Mus musculus Slco1a5, Solute carrier organic anion transporter family member 1A5

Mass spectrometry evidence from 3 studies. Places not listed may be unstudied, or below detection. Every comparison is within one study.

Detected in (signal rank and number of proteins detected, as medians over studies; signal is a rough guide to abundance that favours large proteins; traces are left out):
brain endothelial cells: rank 2800 of 7200 (1 study)

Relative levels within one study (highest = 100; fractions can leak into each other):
kidney 100, liver 94, brain 33

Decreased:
6-AN/Cys@ZIF-8 (24 h) vs untreated, in mouse Hepa1-6 hepatoma cells: 1.7x (n=4)

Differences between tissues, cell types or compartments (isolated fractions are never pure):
kidney vs brain, in Mus musculus: 3x higher (n=2)
liver vs brain, in Mus musculus: 2.9x higher (n=2)